C4B63_6g227 (Eukaryotic translation initiation factor 3 subunit E), Trypanosoma cruzi

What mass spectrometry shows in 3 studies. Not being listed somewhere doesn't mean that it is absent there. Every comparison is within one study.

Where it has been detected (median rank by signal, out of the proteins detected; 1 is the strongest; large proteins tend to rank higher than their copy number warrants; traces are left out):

- cultured cells: no. 390 of 3200 (1 study)
- cultured cells (Trypanosoma cruzi with Rattus norvegicus): no. 530 of 3100 (1 study)
- trypomastigotes: no. 740 of 2300 (1 study)

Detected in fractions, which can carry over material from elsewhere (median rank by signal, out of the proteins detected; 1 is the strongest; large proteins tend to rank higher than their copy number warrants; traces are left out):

- cultured cells, soluble fraction: no. 600 of 2000 (1 study)